Large ribosomal subunit protein bL9c (Os05g0528900), Oryza sativa

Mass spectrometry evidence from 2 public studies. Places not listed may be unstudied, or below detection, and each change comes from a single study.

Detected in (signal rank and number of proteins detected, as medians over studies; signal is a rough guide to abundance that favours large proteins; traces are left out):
• cultured cells [rank 1400 of 1900 (1 study)]
• leaf [rank 3300 of 7800 (1 study)]

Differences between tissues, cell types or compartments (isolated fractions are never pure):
• Oryza sativa | seed vs leaf | 1.9× lower (n=3)